## MT-ND3 (NADH-ubiquinone oxidoreductase chain 3), Sus scrofa

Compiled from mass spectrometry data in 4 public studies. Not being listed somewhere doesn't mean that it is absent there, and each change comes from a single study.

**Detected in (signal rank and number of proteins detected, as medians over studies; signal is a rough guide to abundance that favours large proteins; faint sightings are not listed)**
• longissimus dorsi muscle — no. 1600 of 5100 (1 study)
• pancreatic ductal organoids — no. 3600 of 8300 (1 study)
• caudate nucleus — no. 3100 of 5100 (1 study)
• pancreas — no. 4700 of 6900 (1 study)

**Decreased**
• 6 months vs 0 months old, small-body Lijiang pigs [longissimus dorsi muscle of small-body Lijiang pigs]: 2.1× (n=3)